# Danio rerio si:ch73-368j24.11, Histone H1 [A0A140LFZ1]

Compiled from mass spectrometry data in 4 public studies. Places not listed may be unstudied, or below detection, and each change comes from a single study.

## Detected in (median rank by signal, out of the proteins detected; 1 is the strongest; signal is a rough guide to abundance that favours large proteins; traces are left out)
- sperm | no. 10 of 4700 (1 study)
- endothelial cells | no. 120 of 2000 (1 study)
- larval trunk | no. 630 of 5700 (1 study)
- PAC2 cells | no. 1200 of 6400 (1 study)